## BEX4 – Protein BEX4, Homo sapiens

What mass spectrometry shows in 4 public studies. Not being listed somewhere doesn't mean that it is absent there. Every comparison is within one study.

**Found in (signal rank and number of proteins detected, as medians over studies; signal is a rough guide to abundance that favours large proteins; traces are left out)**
• K562 cells: rank 3900 of 7500 (1 study)

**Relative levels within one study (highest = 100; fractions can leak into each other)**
• K562 cells 100, NCI-H2030 cells 19

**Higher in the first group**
• embryoid body differentiation vs undifferentiated stem cells [embryoid bodies differentiated from human HS980 embryonic stem cells vs human HS980 embryonic stem cells]: 2.1x (n=3)

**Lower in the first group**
• induced hepatocytes vs iPSCs, both control [induced hepatocytes differentiated from human iPSCs in culture vs human induced pluripotent stem cells]: quantified only in iPSC control (n=5)

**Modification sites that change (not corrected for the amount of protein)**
• K91 ubiquitination (GlyGly-Lys) (Q9NWD9): SARS-CoV-2 infection (24 h) vs mock [human A549-ACE2 cells]: 2.2x lower (n=4)